**Methionine aminopeptidase 1 (map) in Bacillus subtilis [P19994]**

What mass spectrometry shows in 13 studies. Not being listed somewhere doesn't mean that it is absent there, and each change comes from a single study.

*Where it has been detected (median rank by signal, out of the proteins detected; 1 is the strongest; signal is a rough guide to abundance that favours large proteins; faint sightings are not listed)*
cultured cells: rank 510 of 1600 (9 studies, middle half 380 to 590)
spores and germinating cells: rank 540 of 1500 (1 study)
pellicle biofilm: rank 740 of 2500 (1 study)
spores: rank 730 of 1800 (1 study)

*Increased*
75 g/L surfactin (10 min) vs untreated — Bacillus subtilis strain 168 (KM0) cells grown in mineral salt medium — 1.5-fold (n=3)

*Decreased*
3% ethanol (60 min) vs untreated, in stressosome deletion strain — Bacillus subtilis PY79 cells with clean deletion of rsbRA-rsbS and all other stressosome components — 1.6-fold (n=3)
3% ethanol (60 min) vs untreated, in rsbRA/rsbS stop-codon strain — Bacillus subtilis PY79 cells with stop codons in rsbRA and rsbS and deletion of other stressosome components — 1.8-fold (n=3)
transition phase vs late exponential phase, wild type — Bacillus subtilis 168 cells grown in LB — 1.8-fold (n=4)
ymcA deletion vs (p)ppGpp0 parent, late exponential phase — Bacillus subtilis 168 cells grown in LB — 1.6-fold (n=4)
moderate high-pressure superdormant spores vs initial dormant spores — spores of Bacillus subtilis strain PS533 — 1.8-fold (n=4)